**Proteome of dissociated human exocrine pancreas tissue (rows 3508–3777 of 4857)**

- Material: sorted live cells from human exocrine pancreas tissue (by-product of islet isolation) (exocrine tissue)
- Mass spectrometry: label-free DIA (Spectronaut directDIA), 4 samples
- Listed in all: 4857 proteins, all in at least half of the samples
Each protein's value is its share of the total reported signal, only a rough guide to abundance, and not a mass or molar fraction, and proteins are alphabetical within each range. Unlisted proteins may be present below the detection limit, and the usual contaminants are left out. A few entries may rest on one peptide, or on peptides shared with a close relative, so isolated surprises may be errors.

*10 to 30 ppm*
- AAGAB (Alpha- and gamma-adaptin-binding protein p34)
- ABHD16A (Phosphatidylserine lipase ABHD16A)
- ACY1 (Aminoacylase-1)
- ADGRE5 (Adhesion G protein-coupled receptor E5)
- ADPGK (ADP-dependent glucokinase)
- AHCYL2 (Adenosylhomocysteinase 3)
- AIDA (Axin interactor, dorsalization-associated protein)
- AK4 (Adenylate kinase 4, mitochondrial)
- AKAP9 (A-kinase anchor protein 9)
- AKT1S1 (Proline-rich AKT1 substrate 1)
- AP3S2 (AP-3 complex subunit sigma-2)
- APBB1IP (Amyloid beta A4 precursor protein-binding family B member 1-interacting protein)
- APOE (Apolipoprotein E)
- AQR (RNA helicase aquarius)
- ARHGAP26 (Rho GTPase-activating protein 26)
- ARHGEF12 (Rho guanine nucleotide exchange factor 12)
- ARID1A (AT-rich interactive domain-containing protein 1A)
- ARMC1 (Armadillo repeat-containing protein 1)
- ARSA (Arylsulfatase A)
- ARSD (Arylsulfatase D)
- AS3MT (Arsenite methyltransferase)
- ASCC3 (Activating signal cointegrator 1 complex subunit 3)
- BAG5 (BAG family molecular chaperone regulator 5)
- BCR (Breakpoint cluster region protein)
- BUB1B (Mitotic checkpoint serine/threonine-protein kinase BUB1 beta)
- CASP4 (Caspase-4)
- CASP6 (Caspase-6)
- CCDC186 (Coiled-coil domain-containing protein 186)
- CCDC25 (Coiled-coil domain-containing protein 25)
- CCDC85C (Coiled-coil domain-containing protein 85C)
- CELF1 (CUGBP Elav-like family member 1)
- CEP170B (Centrosomal protein of 170 kDa protein B)
- CIAO2A (Cytosolic iron-sulfur assembly component 2A)
- CMA1 (Chymase)
- COA7 (Cytochrome c oxidase assembly factor 7)
- COG2 (Conserved oligomeric Golgi complex subunit 2)
- COG8 (Conserved oligomeric Golgi complex subunit 8)
- COMMD1 (COMM domain-containing protein 1)
- COPS7B (COP9 signalosome complex subunit 7b)
- CPOX (Oxygen-dependent coproporphyrinogen-III oxidase, mitochondrial)
- CRIP1 (Cysteine-rich protein 1)
- CRTAP (Cartilage-associated protein)
- CSTF3 (Cleavage stimulation factor subunit 3)
- CTPS1 (CTP synthase 1)
- CTSS (Cathepsin S)
- CYB5R2 (NADH-cytochrome b5 reductase 2)
- CYP7B1 (Cytochrome P450 7B1)
- DCAF11 (DDB1- and CUL4-associated factor 11)
- DDX56 (Probable ATP-dependent RNA helicase DDX56)
- DHODH (Dihydroorotate dehydrogenase (quinone), mitochondrial)
- DHX16 (Pre-mRNA-splicing factor ATP-dependent RNA helicase DHX16)
- DHX32 (Putative pre-mRNA-splicing factor ATP-dependent RNA helicase DHX32)
- DMAC1 (Distal membrane-arm assembly complex protein 1)
- DNAJB4 (DnaJ homolog subfamily B member 4)
- DNAJC13 (DnaJ homolog subfamily C member 13)
- DNAJC2 (DnaJ homolog subfamily C member 2)
- DPF2 (Zinc finger protein ubi-d4)
- DPP9 (Dipeptidyl peptidase 9)
- DPYD (Dihydropyrimidine dehydrogenase [NADP(+)])
- ECE1 (Endothelin-converting enzyme 1)
- EEF2K (Eukaryotic elongation factor 2 kinase)
- EHHADH (Peroxisomal bifunctional enzyme)
- ELAC2 (Zinc phosphodiesterase ELAC protein 2)
- EML3 (Echinoderm microtubule-associated protein-like 3)
- EXOC2 (Exocyst complex component 2)
- EXOC6 (Exocyst complex component 6)
- EXOSC6 (Exosome complex component MTR3)
- F13A1 (Coagulation factor XIII A chain)
- FAM83H (Protein FAM83H)
- FARP2 (FERM, ARHGEF and pleckstrin domain-containing protein 2)
- FEN1 (Flap endonuclease 1)
- FHIP2A (FHF complex subunit HOOK interacting protein 2A)
- FMR1 (Fragile X messenger ribonucleoprotein 1)
- G3BP2 (Ras GTPase-activating protein-binding protein 2)
- GABARAP (Gamma-aminobutyric acid receptor-associated protein)
- GGPS1 (Geranylgeranyl pyrophosphate synthase)
- GLIPR2 (Golgi-associated plant pathogenesis-related protein 1)
- GMPR (GMP reductase 1)
- GNPDA2 (Glucosamine-6-phosphate deaminase 2)
- GPX8 (Probable glutathione peroxidase 8)
- H2AX (Histone H2AX)
- H6PD (GDH/6PGL endoplasmic bifunctional protein)
- HAX1 (HCLS1-associated protein X-1)
- HCCS (Holocytochrome c-type synthase)
- HECTD1 (E3 ubiquitin-protein ligase HECTD1)
- HGH1 (Protein HGH1 homolog)
- HOOK3 (Protein Hook homolog 3)
- HSBP1 (Heat shock factor-binding protein 1)
- HTATSF1 (17S U2 SnRNP complex component HTATSF1)
- HYPK (Huntingtin-interacting protein K)
- IFI16 (Gamma-interferon-inducible protein 16)
- INTS5 (Integrator complex subunit 5)
- IRF2BP2 (Interferon regulatory factor 2-binding protein 2)
- IRF6 (Interferon regulatory factor 6)
- ISY1 (Pre-mRNA-splicing factor ISY1 homolog)
- ITGA3 (Integrin alpha-3)
- KCMF1 (E3 ubiquitin-protein ligase KCMF1)
- KIAA2013 (Uncharacterized protein KIAA2013)
- KIF3A (Kinesin-like protein KIF3A)
- KPNA3 (Importin subunit alpha-4)
- KRI1 (Protein KRI1 homolog)
- LARS2 (Leucine--tRNA ligase, mitochondrial)
- LRCH1 (Leucine-rich repeat and calponin homology domain-containing protein 1)
- LRPAP1 (Alpha-2-macroglobulin receptor-associated protein)
- LSM12 (Protein LSM12)
- LYAR (Cell growth-regulating nucleolar protein)
- LYN (Tyrosine-protein kinase Lyn)
- LYRM4 (LYR motif-containing protein 4)
- MAD1L1 (Mitotic spindle assembly checkpoint protein MAD1)
- MAN2B1 (Lysosomal alpha-mannosidase)
- MAN2B2 (Epididymis-specific alpha-mannosidase)
- MARCKSL1 (MARCKS-related protein)
- MBLAC2 (Acyl-coenzyme A thioesterase MBLAC2)
- MCM4 (DNA replication licensing factor MCM4)
- METAP1 (Methionine aminopeptidase 1)
- MICOS10 (MICOS complex subunit MIC10)
- MICU1 (Calcium uptake protein 1, mitochondrial)
- MKRN2 (E3 ubiquitin-protein ligase makorin-2)
- MMAB (Corrinoid adenosyltransferase MMAB)
- MMS19 (MMS19 nucleotide excision repair protein homolog)
- MOCS3 (Adenylyltransferase and sulfurtransferase MOCS3)
- MRPL10 (Large ribosomal subunit protein uL10m)
- MRPL16 (Large ribosomal subunit protein uL16m)
- MRPL2 (Large ribosomal subunit protein uL2m)
- MRPL3 (Large ribosomal subunit protein uL3m)
- MRPL37 (Large ribosomal subunit protein mL37)
- MRPL4 (Large ribosomal subunit protein uL4m)
- MRPL46 (Large ribosomal subunit protein mL46)
- MRPL47 (Large ribosomal subunit protein uL29m)
- MRPL53 (Large ribosomal subunit protein mL53)
- MRPS10 (Small ribosomal subunit protein uS10m)
- MRPS14 (Small ribosomal subunit protein uS14m)
- MRPS21 (Small ribosomal subunit protein bS21m)
- MRPS25 (Small ribosomal subunit protein mS25)
- MRPS26 (Small ribosomal subunit protein mS26)
- MT-ND3 (NADH-ubiquinone oxidoreductase chain 3)
- MTIF2 (Translation initiation factor IF-2, mitochondrial)
- NEDD4L (E3 ubiquitin-protein ligase NEDD4-like)
- NEMF (Ribosome quality control complex subunit NEMF)
- NFU1 (NFU1 iron-sulfur cluster scaffold homolog, mitochondrial)
- NGDN (Neuroguidin)
- NMNAT1 (Nicotinamide/nicotinic acid mononucleotide adenylyltransferase 1)
- NOP14 (Nucleolar protein 14)
- NOSTRIN (Nostrin)
- NPC1 (NPC intracellular cholesterol transporter 1)
- NT5C3A (Cytosolic 5'-nucleotidase 3A)
- NUDCD1 (NudC domain-containing protein 1)
- OGA (Protein O-GlcNAcase)
- OSBPL11 (Oxysterol-binding protein-related protein 11)
- OVCA2 (Esterase OVCA2)
- P4HA2 (Prolyl 4-hydroxylase subunit alpha-2)
- PALM2AKAP2 (PALM2-AKAP2 fusion protein)
- PALM3 (Paralemmin-3)
- PAPOLA (Poly(A) polymerase alpha)
- PARS2 (Probable proline--tRNA ligase, mitochondrial)
- PBXIP1 (Pre-B-cell leukemia transcription factor-interacting protein 1)
- PCM1 (Pericentriolar material 1 protein)
- PDCL3 (Phosducin-like protein 3)
- PES1 (Pescadillo homolog)
- PEX19 (Peroxisomal biogenesis factor 19)
- PGPEP1 (Pyroglutamyl-peptidase 1)
- PHKA2 (Phosphorylase b kinase regulatory subunit alpha, liver isoform)
- PIGO (GPI ethanolamine phosphate transferase 3, catalytic subunit)
- PIK3CB (Phosphatidylinositol 4,5-bisphosphate 3-kinase catalytic subunit beta isoform)
- PKN1 (Serine/threonine-protein kinase N1)
- PLCB1 (1-phosphatidylinositol 4,5-bisphosphate phosphodiesterase beta-1)
- PLEKHA7 (Pleckstrin homology domain-containing family A member 7)
- PNKD (Probable thioesterase PNKD)
- POLDIP3 (Polymerase delta-interacting protein 3)
- POMP (Proteasome maturation protein)
- PPIL4 (Peptidyl-prolyl cis-trans isomerase-like 4)
- PPM1B (Protein phosphatase 1B)
- PPP1R13L (RelA-associated inhibitor)
- PPP4R3A (Serine/threonine-protein phosphatase 4 regulatory subunit 3A)
- PRPF38B (Pre-mRNA-splicing factor 38B)
- PRR15L (Proline-rich protein 15-like protein)
- PSMB9 (Proteasome subunit beta type-9)
- PTK2 (Focal adhesion kinase 1)
- PTPMT1 (Phosphatidylglycerophosphatase and protein-tyrosine phosphatase 1)
- QSOX2 (Sulfhydryl oxidase 2)
- RAB31 (Ras-related protein Rab-31)
- RAB4B (Ras-related protein Rab-4B)
- RABGEF1 (Rab5 GDP/GTP exchange factor)
- RAP1GAP2 (Rap1 GTPase-activating protein 2)
- RBCK1 (RanBP-type and C3HC4-type zinc finger-containing protein 1)
- RBM22 (Pre-mRNA-splicing factor RBM22)
- RBM28 (RNA-binding protein 28)
- RCOR1 (REST corepressor 1)
- RECQL5 (ATP-dependent DNA helicase Q5)
- RFC3 (Replication factor C subunit 3)
- RIPK3 (Receptor-interacting serine/threonine-protein kinase 3)
- RNASEH2A (Ribonuclease H2 subunit A)
- RPAP3 (RNA polymerase II-associated protein 3)
- RPE (Ribulose-phosphate 3-epimerase)
- RPL22L1 (Ribosomal protein eL22-like)
- RPRD2 (Regulation of nuclear pre-mRNA domain-containing protein 2)
- RPS6KB1 (Ribosomal protein S6 kinase beta-1)
- RSF1 (Remodeling and spacing factor 1)
- S100A16 (Protein S100-A16)
- SAP130 (Histone deacetylase complex subunit SAP130)
- SDHD (Succinate dehydrogenase [ubiquinone] cytochrome b small subunit, mitochondrial)
- SEC24B (Protein transport protein Sec24B)
- SELENOK (Selenoprotein K)
- SELENOO (Protein adenylyltransferase SelO, mitochondrial)
- SENP3 (Sentrin-specific protease 3)
- SHROOM3 (Protein Shroom3)
- SLC12A2 (Solute carrier family 12 member 2)
- SLC16A7 (Monocarboxylate transporter 2)
- SLC25A10 (Mitochondrial dicarboxylate carrier)
- SLC25A19 (Mitochondrial thiamine pyrophosphate carrier)
- SMPD4 (Sphingomyelin phosphodiesterase 4)
- SNX4 (Sorting nexin-4)
- SPCS1 (Signal peptidase complex subunit 1)
- SRR (Serine racemase)
- STRN (Striatin)
- SUGP1 (SURP and G-patch domain-containing protein 1)
- SUN1 (SUN domain-containing protein 1)
- SVIL (Supervillin)
- SYBU (Syntabulin)
- SYS1 (Protein SYS1 homolog)
- TAPBP (Tapasin)
- TAPT1 (Transmembrane anterior posterior transformation protein 1 homolog)
- TBC1D22A (TBC1 domain family member 22A)
- TCIRG1 (V-type proton ATPase 116 kDa subunit a 3)
- TERF2IP (Telomeric repeat-binding factor 2-interacting protein 1)
- THOC7 (THO complex subunit 7)
- TLE3 (Transducin-like enhancer protein 3)
- TLE5 (TLE family member 5)
- TMED8 (Protein TMED8)
- TMEM106B (Transmembrane protein 106B)
- TMEM208 (Transmembrane protein 208)
- TMEM209 (Transmembrane protein 209)
- TMX3 (Protein disulfide-isomerase TMX3)
- TNS1 (Tensin-1)
- TOR1AIP2 (Torsin-1A-interacting protein 2)
- TPM2 (Tropomyosin beta chain)
- TPPP3 (Tubulin polymerization-promoting protein family member 3)
- TRAPPC2L (Trafficking protein particle complex subunit 2-like protein)
- TRIP10 (Cdc42-interacting protein 4)
- TRMT5 (tRNA (guanine(37)-N(1))-methyltransferase)
- TRPT1 (tRNA 2'-phosphotransferase 1)
- TTC19 (Tetratricopeptide repeat protein 19, mitochondrial)
- TUBB6 (Tubulin beta-6 chain)
- TXLNA (Alpha-taxilin)
- UBA7 (Ubiquitin-like modifier-activating enzyme 7)
- UBQLN2 (Ubiquilin-2)
- UMAD1 (UBAP1-MVB12-associated (UMA)-domain containing protein 1)
- USP3 (Ubiquitin carboxyl-terminal hydrolase 3)
- USP34 (Ubiquitin carboxyl-terminal hydrolase 34)
- UTP3 (Something about silencing protein 10)
- VAMP3 (Vesicle-associated membrane protein 3)
- VAMP4 (Vesicle-associated membrane protein 4)
- VARS2 (Valine--tRNA ligase, mitochondrial)
- VMP1 (Vacuole membrane protein 1)
- VPS35L (VPS35 endosomal protein-sorting factor-like)
- VPS37B (Vacuolar protein sorting-associated protein 37B)
- VPS4B (Vacuolar protein sorting-associated protein 4B)
- VPS50 (Syndetin)
- WDR11 (WD repeat-containing protein 11)
- WDR13 (WD repeat-containing protein 13)
- WDR33 (pre-mRNA 3' end processing protein WDR33)
- WDR91 (WD repeat-containing protein 91)
- WTAP (Pre-mRNA-splicing regulator WTAP)
- XPC (DNA repair protein complementing XP-C cells)
- ZBED1 (E3 SUMO-protein ligase ZBED1)
- ZC3H4 (Zinc finger CCCH domain-containing protein 4)
- ZCCHC8 (Zinc finger CCHC domain-containing protein 8)
- ZFP91 (E3 ubiquitin-protein ligase ZFP91)
- ZFPL1 (Zinc finger protein-like 1)
- ZMYND8 (MYND-type zinc finger-containing chromatin reader ZMYND8)